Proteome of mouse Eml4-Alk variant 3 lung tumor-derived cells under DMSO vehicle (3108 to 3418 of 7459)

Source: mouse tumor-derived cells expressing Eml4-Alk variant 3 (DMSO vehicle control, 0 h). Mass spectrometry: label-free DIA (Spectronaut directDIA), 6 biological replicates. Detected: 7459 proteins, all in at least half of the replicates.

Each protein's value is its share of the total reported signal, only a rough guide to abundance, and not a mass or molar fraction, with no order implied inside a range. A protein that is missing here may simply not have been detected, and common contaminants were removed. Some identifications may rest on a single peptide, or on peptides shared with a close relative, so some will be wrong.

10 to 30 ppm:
* 2410002F23Rik – RIKEN cDNA 2410002F23 gene
* Abcc4 – ATP-binding cassette sub-family C member 4
* Abhd10 – Palmitoyl-protein thioesterase ABHD10, mitochondrial
* Acbd5 – Acyl-CoA-binding domain-containing protein 5
* Acbd6 – Acyl-CoA-binding domain-containing protein 6
* Acyp1 – Acylphosphatase-1
* Adar – Double-stranded RNA-specific adenosine deaminase
* Adss1 – Adenylosuccinate synthetase isozyme 1
* Agap3 – Arf-GAP with GTPase, ANK repeat and PH domain-containing protein 3
* Ak5 – Adenylate kinase isoenzyme 5
* Ankfy1 – Rabankyrin-5
* Ankle2 – Ankyrin repeat and LEM domain-containing protein 2
* Ankrd17 – Ankyrin repeat domain-containing protein 17
* Ap1s1 – AP-1 complex subunit sigma-1A
* Ap3d1 – AP-3 complex subunit delta-1
* Ap3m1 – AP-3 complex subunit mu-1
* Arap1 – Arf-GAP with Rho-GAP domain, ANK repeat and PH domain-containing protein 1
* Arl4c – ADP-ribosylation factor-like protein 4C
* Armc1 – Armadillo repeat-containing protein 1
* Armc10 – Armadillo repeat-containing protein 10
* Armc8 – Armadillo repeat-containing protein 8
* Arrb2 – Beta-arrestin-2
* Ascc2 – Activating signal cointegrator 1 complex subunit 2
* Asf1a – Histone chaperone ASF1A
* Ash1l – Histone-lysine N-methyltransferase ASH1L
* Aspscr1 – Tether containing UBX domain for GLUT4
* Atg4b – Cysteine protease ATG4B
* Babam1 – BRISC and BRCA1-A complex member 1
* Baz1a – Bromodomain adjacent to zinc finger domain protein 1A
* Bcar1 – Breast cancer anti-estrogen resistance protein 1
* Brd3 – Bromodomain-containing protein 3
* Bud23 – 18S rRNA (guanine-N(7))-methyltransferase
* Ca13 – Carbonic anhydrase 13
* Capn5 – Calpain-5
* Cav1 – Caveolin-1
* Cbx1 – Chromobox protein homolog 1
* Ccndbp1 – Cyclin-D1-binding protein 1
* Ccz1 – Vacuolar fusion protein CCZ1 homolog
* Cd151 – CD151 antigen
* Cdc27 – Cell division cycle protein 27 homolog
* Cdk2 – Cyclin-dependent kinase 2
* Cdk2ap1 – Cyclin-dependent kinase 2-associated protein 1
* Cenpe – Centromere-associated protein E
* Chaf1a – Chromatin assembly factor 1 subunit A
* Champ1 – Chromosome alignment-maintaining phosphoprotein 1
* Chd1 – Chromodomain-helicase-DNA-binding protein 1
* Chd1l – Chromodomain-helicase-DNA-binding protein 1-like
* Chd3 – DNA helicase
* Chka – Choline kinase alpha
* Chmp3 – Charged multivesicular body protein 3
* Chtop – Chromatin target of PRMT1 protein
* Ckb – Creatine kinase B-type
* Clasp1 – CLIP-associating protein 1
* Clec16a – Protein CLEC16A
* Cmtr1 – Cap-specific mRNA (nucleoside-2'-O-)-methyltransferase 1
* Cnot9 – CCR4-NOT transcription complex subunit 9
* Coil – Coilin
* Commd5 – COMM domain-containing protein 5
* Cox16 – Cytochrome c oxidase assembly protein COX16 homolog, mitochondrial
* Crat – Carnitine O-acetyltransferase
* Crcp – DNA-directed RNA polymerase III subunit RPC9
* Creld2 – Protein disulfide isomerase Creld2
* Crip1 – Cysteine-rich protein 1
* Crot – Peroxisomal carnitine O-octanoyltransferase
* Ctdp1 – RNA polymerase II subunit A C-terminal domain phosphatase
* Ctsb – Cathepsin B
* Ctu2 – Cytoplasmic tRNA 2-thiolation protein 2
* Dbn1 – Drebrin
* Dbt – Lipoamide acyltransferase component of branched-chain alpha-keto acid dehydrogenase complex, mitochondrial
* Ddx27 – Probable ATP-dependent RNA helicase DDX27
* Ddx52 – Probable ATP-dependent RNA helicase DDX52
* Degs1 – Sphingolipid delta(4)-desaturase DES1
* Dhx29 – ATP-dependent RNA helicase DHX29
* Dph1 – 2-(3-amino-3-carboxypropyl)histidine synthase subunit 1
* Dtnb – Dystrobrevin beta
* Edc3 – Enhancer of mRNA-decapping protein 3
* Egln1 – Egl nine homolog 1
* Eif1ad – Probable RNA-binding protein EIF1AD
* Eipr1 – EARP and GARP complex-interacting protein 1
* Ell – RNA polymerase II elongation factor ELL
* Emc3 – ER membrane protein complex subunit 3
* Ermp1 – Endoplasmic reticulum metallopeptidase 1
* Errfi1 – ERBB receptor feedback inhibitor 1
* Exosc1 – Exosome complex component CSL4
* Fahd1 – Oxaloacetate tautomerase FAHD1, mitochondrial
* Fam107b – Protein FAM107B
* Fam111a – Serine protease FAM111A
* Fam136a – Protein FAM136A
* Fbxo3 – F-box only protein 3
* Fhl2 – Four and a half LIM domains protein 2
* Fmr1 – Synaptic functional regulator FMR1
* Fnbp1l – Formin-binding protein 1-like
* Foxq1 – Forkhead box protein Q1
* Ftsj3 – pre-rRNA 2'-O-ribose RNA methyltransferase FTSJ3
* Fyttd1 – UAP56-interacting factor
* Gale – UDP-glucose 4-epimerase
* Gbf1 – Golgi-specific brefeldin A-resistance guanine nucleotide exchange factor 1
* Ggps1 – Geranylgeranyl pyrophosphate synthase
* Gne – Bifunctional UDP-N-acetylglucosamine 2-epimerase/N-acetylmannosamine kinase
* Gng10 – Guanine nucleotide-binding protein G(I)/G(S)/G(O) subunit gamma-10
* Gng12 – Guanine nucleotide-binding protein G(I)/G(S)/G(O) subunit gamma-12
* Gnpda1 – Glucosamine-6-phosphate deaminase 1
* Gpc1 – Glypican-1
* Gpn1 – GPN-loop GTPase 1
* Grk2 – Beta-adrenergic receptor kinase 1
* Gtf3c1 – General transcription factor 3C polypeptide 1
* Hars2 – Histidine--tRNA ligase, mitochondrial
* Hmox1 – Heme oxygenase 1
* Hmox2 – Heme oxygenase 2
* Hsbp1 – Heat shock factor-binding protein 1
* Hspbap1 – HSPB1-associated protein 1
* Htatip2 – Protein HTATIP2
* Imp4 – U3 small nucleolar ribonucleoprotein protein IMP4
* Incenp – Inner centromere protein
* Ino80c – INO80 complex subunit C
* Ints1 – Integrator complex subunit 1
* Ints10 – Integrator complex subunit 10
* Ints5 – Integrator complex subunit 5
* Iqgap2 – Ras GTPase-activating-like protein IQGAP2
* Isg20 – Interferon-stimulated gene 20 kDa protein
* Isoc2a – Isochorismatase domain-containing protein 2A
* Itgb4 – Integrin beta-4
* Jpt1 – Jupiter microtubule associated homolog 1
* Kank2 – KN motif and ankyrin repeat domain-containing protein 2
* Katna1 – Katanin p60 ATPase-containing subunit A1
* Kif20a – Kinesin-like protein KIF20A
* Lars2 – Probable leucine--tRNA ligase, mitochondrial
* Ldhb – L-lactate dehydrogenase B chain
* Lias – Lipoyl synthase, mitochondrial
* Lpgat1 – Acyl-CoA:lysophosphatidylglycerol acyltransferase 1
* Luc7l3 – Luc7-like protein 3
* Lum – Lumican
* Lypla2 – Acyl-protein thioesterase 2
* Mavs – Mitochondrial antiviral-signaling protein
* Max – Protein max
* Mlst8 – Target of rapamycin complex subunit LST8
* Mon2 – Protein MON2 homolog
* Morf4l1 – Mortality factor 4-like protein 1
* Mre11 – Double-strand break repair protein MRE11
* Mrgbp – MRG/MORF4L-binding protein
* Mrpl27 – Large ribosomal subunit protein bL27m
* Mrpl33 – Large ribosomal subunit protein bL33m
* Mrpl44 – Large ribosomal subunit protein mL44
* Mrpl46 – Large ribosomal subunit protein mL46
* Mrps18b – Small ribosomal subunit protein mS40
* Mrps21 – Small ribosomal subunit protein bS21m
* Mrps6 – Small ribosomal subunit protein bS6m
* Mtx2 – Metaxin-2
* Mustn1 – Musculoskeletal embryonic nuclear protein 1
* Nbas – Neuroblastoma-amplified sequence
* Nceh1 – Neutral cholesterol ester hydrolase 1
* Ncs1 – Neuronal calcium sensor 1
* Ndufa1 – NADH dehydrogenase [ubiquinone] 1 alpha subcomplex subunit 1
* Ndufa11 – NADH dehydrogenase [ubiquinone] 1 alpha subcomplex subunit 11
* Ndufa5 – NADH dehydrogenase [ubiquinone] 1 alpha subcomplex subunit 5
* Ndufa6 – NADH dehydrogenase [ubiquinone] 1 alpha subcomplex subunit 6
* Ndufb1 – NADH dehydrogenase [ubiquinone] 1 beta subcomplex subunit 1
* Neu1 – Sialidase-1
* Nfya – Nuclear transcription factor Y subunit alpha
* Nip7 – 60S ribosome subunit biogenesis protein NIP7 homolog
* Nipsnap2 – Protein NipSnap homolog 2
* Nol4l – Nucleolar protein 4-like
* Nop10 – H/ACA ribonucleoprotein complex subunit 3
* Nop53 – Ribosome biogenesis protein NOP53
* Nop9 – Nucleolar protein 9
* Nr2c2ap – Nuclear receptor 2C2-associated protein
* Nrf1 – Nuclear respiratory factor 1
* Nsa2 – Ribosome biogenesis protein NSA2 homolog
* Nsmce2 – E3 SUMO-protein ligase NSE2
* Nsmce4a – Non-structural maintenance of chromosomes element 4
* Nt5dc2 – 5'-nucleotidase domain-containing 2
* Nub1 – NEDD8 ultimate buster 1
* Nudt12 – NAD-capped RNA hydrolase NUDT12
* Nudt2 – Bis(5'-nucleosyl)-tetraphosphatase [asymmetrical]
* Odr4 – Protein odr-4 homolog
* Ormdl3 – ORM1-like protein 3
* Otud7b – OTU domain-containing protein 7B
* Ovca2 – Esterase OVCA2
* Pak4 – Serine/threonine-protein kinase PAK 4
* Pank3 – Pantothenate kinase 3
* Pard6b – Partitioning defective 6 homolog beta
* Pbrm1 – Protein polybromo-1
* Pcid2 – PCI domain-containing protein 2
* Pde2a – cGMP-dependent 3',5'-cyclic phosphodiesterase
* Pde6d – Retinal rod rhodopsin-sensitive cGMP 3',5'-cyclic phosphodiesterase subunit delta
* Pdf – Peptide deformylase, mitochondrial
* Pggt1b – Geranylgeranyl transferase type-1 subunit beta
* Pgs1 – CDP-diacylglycerol--glycerol-3-phosphate 3-phosphatidyltransferase, mitochondrial
* Phax – Phosphorylated adapter RNA export protein
* Plaur – Urokinase plasminogen activator surface receptor
* Podxl – Podocalyxin
* Poglut1 – Protein O-glucosyltransferase 1
* Poglut2 – Protein O-glucosyltransferase 2
* Polr1g – DNA-directed RNA polymerase I subunit RPA34
* Polr2j – DNA-directed RNA polymerase II subunit RPB11
* Ppp2cb – Serine/threonine-protein phosphatase 2A catalytic subunit beta isoform
* Ppp2r2d – Serine/threonine-protein phosphatase 2A 55 kDa regulatory subunit B delta isoform
* Prc1 – Protein regulator of cytokinesis 1
* Prkcd – Protein kinase C delta type
* Prl7c1 – Prolactin-7C1
* Prmt7 – Protein arginine N-methyltransferase 7
* Psme3ip1 – PSME3-interacting protein
* Psme4 – Proteasome activator complex subunit 4
* Psmg4 – Proteasome assembly chaperone 4
* Ptgr2 – Prostaglandin reductase 2
* Ptp4a1 – Protein tyrosine phosphatase type IVA 1
* Pus7l – Pseudouridylate synthase PUS7L
* Pusl1 – tRNA pseudouridine synthase-like 1
* Pxn – Paxillin
* Q91V76 – Ester hydrolase C11orf54 homolog
* Qtrt2 – Queuine tRNA-ribosyltransferase accessory subunit 2
* Rab11fip1 – Rab11 family-interacting protein 1
* Rab31 – Ras-related protein Rab-31
* Rab33b – Ras-related protein Rab-33B
* Rab3gap2 – Rab3 GTPase-activating protein non-catalytic subunit
* Rab9a – Ras-related protein Rab-9A
* Rabep1 – Rab GTPase-binding effector protein 1
* Rabgap1 – Rab GTPase-activating protein 1
* Rabl6 – Rab-like protein 6
* Rasa3 – Ras GTPase-activating protein 3
* Rbbp5 – Retinoblastoma-binding protein 5
* Rbm15 – RNA-binding protein 15
* Rbm28 – RNA-binding protein 28
* Rbm7 – RNA-binding protein 7
* Rbp1 – Retinol-binding protein 1
* Rcor1 – REST corepressor 1
* Reep4 – Receptor expression-enhancing protein 4
* Reep5 – Receptor expression-enhancing protein
* Rilpl1 – RILP-like protein 1
* Rin1 – Ras and Rab interactor 1
* Riok2 – Serine/threonine-protein kinase RIO2
* Rnf40 – E3 ubiquitin-protein ligase BRE1B
* Rpl7l1 – Large ribosomal subunit protein uL30-like 1
* Rps19bp1 – Active regulator of SIRT1
* Runx2 – Runt-related transcription factor 2
* Sec14l1 – SEC14-like protein 1
* Sec16a – Protein transport protein Sec16A
* Setdb1 – Histone-lysine N-methyltransferase SETDB1
* Sh3bp1 – SH3 domain-binding protein 1
* Sh3bp4 – SH3 domain-binding protein 4
* Sigmar1 – Sigma non-opioid intracellular receptor 1
* Slbp – Histone RNA hairpin-binding protein
* Slc25a22 – Mitochondrial glutamate carrier 1
* Slc39a7 – Zinc transporter SLC39A7
* Smarcb1 – SWI/SNF-related matrix-associated actin-dependent regulator of chromatin subfamily B member 1
* Smc6 – Structural maintenance of chromosomes protein 6
* Snap47 – Synaptosomal-associated protein 47
* Snrnp27 – U4/U6.U5 small nuclear ribonucleoprotein 27 kDa protein
* Spast – Spastin
* Srbd1 – S1 RNA-binding domain-containing protein 1
* Srrm1 – Serine/arginine repetitive matrix protein 1
* Ssbp3 – Single-stranded DNA-binding protein 3
* Stag1 – Cohesin subunit SA-1
* Steap2 – Metalloreductase STEAP2
* Stk24 – Serine/threonine-protein kinase 24
* Stn1 – CST complex subunit STN1
* Stx8 – Syntaxin-8
* Surf4 – Surfeit locus protein 4
* Tcf25 – Ribosome quality control complex subunit TCF25
* Tdg – G/T mismatch-specific thymine DNA glycosylase
* Ten1 – CST complex subunit TEN1
* Tigar – Fructose-2,6-bisphosphatase TIGAR
* Timm23 – Mitochondrial import inner membrane translocase subunit Tim23
* Tmc5 – Transmembrane channel-like protein 5
* Tmed2 – Transmembrane emp24 domain-containing protein 2
* Tmed4 – Transmembrane emp24 domain-containing protein 4
* Tns1 – Tensin-1
* Toe1 – Target of EGR1 protein 1
* Tom1 – Target of Myb1 membrane trafficking protein
* Tomm6 – Mitochondrial import receptor subunit TOM6 homolog
* Tor1aip2 – Torsin-1A-interacting protein 2
* Tor3a – Torsin-3A
* Tpm2 – Tropomyosin beta chain
* Tradd – Tumor necrosis factor receptor type 1-associated DEATH domain protein
* Trappc1 – Trafficking protein particle complex subunit 1
* Trappc2 – Trafficking protein particle complex subunit 2
* Trappc5 – Trafficking protein particle complex subunit 5
* Trim47 – E3 ubiquitin-protein ligase TRIM47
* Trmt1 – tRNA (guanine(26)-N(2))-dimethyltransferase
* Tsc22d1 – TSC22 domain family protein 1
* Ttc27 – Tetratricopeptide repeat protein 27
* Ttn – Titin
* Tut1 – Speckle targeted PIP5K1A-regulated poly(A) polymerase
* Txnl4a – Thioredoxin-like protein 4A
* Uap1 – UDP-N-acetylhexosamine pyrophosphorylase
* Ube2g2 – Ubiquitin-conjugating enzyme E2 G2
* Ubxn7 – UBX domain-containing protein 7
* Uckl1 – Uridine-cytidine kinase-like 1
* Ufl1 – E3 UFM1-protein ligase 1
* Ugt1a6b – UDP-glucuronosyltransferase
* Unc5b – Netrin receptor UNC5B
* Uqcc1 – Ubiquinol-cytochrome c reductase complex assembly factor 1
* Utp14a – U3 small nucleolar RNA-associated protein 14 homolog A
* Utp18 – U3 small nucleolar RNA-associated protein 18 homolog
* Vamp7 – Vesicle-associated membrane protein 7
* Vps11 – Vacuolar protein sorting-associated protein 11 homolog
* Vps25 – Vacuolar protein-sorting-associated protein 25
* Washc3 – WASH complex subunit 3
* Washc5 – WASH complex subunit 5
* Wdr4 – tRNA (guanine-N(7)-)-methyltransferase non-catalytic subunit WDR4
* Wdr82 – WD repeat-containing protein 82
* Xpot – Exportin-T
* Xrcc4 – DNA repair protein XRCC4
* Yju2 – Splicing factor YJU2
* Ylpm1 – YLP motif-containing protein 1
* Ythdc1 – YTH domain-containing protein 1
* Zfand6 – AN1-type zinc finger protein 6
* Zfpl1 – Zinc finger protein-like 1
* Zmpste24 – CAAX prenyl protease 1 homolog
* Zmym4 – Zinc finger MYM-type protein 4
* Znf593 – Zinc finger protein 593